# Bos taurus AHCTF1 (AT-hook containing transcription factor 1) [F1MNL8]

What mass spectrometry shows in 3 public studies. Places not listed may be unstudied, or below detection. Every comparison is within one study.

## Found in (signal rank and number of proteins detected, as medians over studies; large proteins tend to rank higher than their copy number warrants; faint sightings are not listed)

* blastocyst; rank 960 of 2000 (1 study)
* testis; rank 1900 of 4400 (1 study)
* MDBK cells; rank 1800 of 3100 (1 study)
* MDBK cells (Bos taurus with Caprine alphaherpesvirus 1); rank 2100 of 3100 (1 study)